== Dhurrinase-like B-glucosidase (LOC100174972), Zea mays ==

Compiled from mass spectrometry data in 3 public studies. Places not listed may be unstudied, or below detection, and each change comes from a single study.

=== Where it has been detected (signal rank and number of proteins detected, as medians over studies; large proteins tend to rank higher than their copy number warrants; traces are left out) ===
• leaf [rank 520 of 1400 (2 studies, 370 to 660)]
• root [rank 1200 of 2100 (1 study)]

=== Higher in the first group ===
• leaves of popcorn inbred line P2 (high nitrogen use efficiency) at V6 stage; low nitrogen (10% N) vs high nitrogen (100% N): 2.1-fold (n=3)
• leaves of popcorn maize seedlings of the osmotic-sensitive inbred line 1877-3; PEG osmotic stress vs control in sensitive line: 7.2-fold (n=3)